ROX1 – Repressor ROX1, Saccharomyces cerevisiae [P25042]

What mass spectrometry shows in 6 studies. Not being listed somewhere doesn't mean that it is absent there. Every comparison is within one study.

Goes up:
Saccharomyces cerevisiae cells | Hsf1 depletion with Msn2/Msn4 deletion vs wild type, at 42 °C for 60 min | quantified only in Mutant pellet 42C (n=3)

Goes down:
wild-type Saccharomyces cerevisiae cells grown in SCD medium | tunicamycin (4 h) vs untreated | 1.6× (n=4)
whole cells of Saccharomyces cerevisiae strain BY4741 | oleate vs glucose as carbon source | 4.2× (n=4)

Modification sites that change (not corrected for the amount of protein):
S176 phosphorylation (P25042): Saccharomyces cerevisiae cells grown in synthetic dextrose complete medium | rim15 deletion vs wild type, both treated with rapamycin for 1 h | 3.7× lower (n=3)
S176 phosphorylation (P25042): Saccharomyces cerevisiae cells grown in SD medium | 8 days of starvation vs exponential growth, both untreated | 7.3× higher (n=3)
S176 phosphorylation (P25042): Saccharomyces cerevisiae cells grown in SD medium | heat shock vs exponential growth, both untreated | quantified only in exponential untreated (n=3)
S178 phosphorylation (P25042): Saccharomyces cerevisiae cells grown in SD medium | heat shock vs exponential growth, both untreated | 4.7× lower (n=3)
S178 phosphorylation (P25042): Saccharomyces cerevisiae wild-type cells grown in synthetic dextrose complete medium | nitrogen starvation vs exponential growth, wild type | 1.7× lower (n=6)
S260 phosphorylation (P25042): Saccharomyces cerevisiae wild-type cells grown in synthetic dextrose complete medium | nitrogen starvation vs exponential growth, wild type | 2.2× lower (n=6)
S266 phosphorylation (P25042): Saccharomyces cerevisiae cells grown in synthetic dextrose complete medium | rapamycin for 1 h vs untreated, in npr1 deletion cells | 1.8× higher (n=3)
S267 phosphorylation (P25042): Saccharomyces cerevisiae cells grown in synthetic dextrose complete medium | rim15 deletion vs wild type, both treated with rapamycin for 1 h | 3.4× lower (n=3)
S267 phosphorylation (P25042): Saccharomyces cerevisiae wild-type cells grown in synthetic dextrose complete medium | nitrogen starvation vs exponential growth, wild type | 1.6× lower (n=6)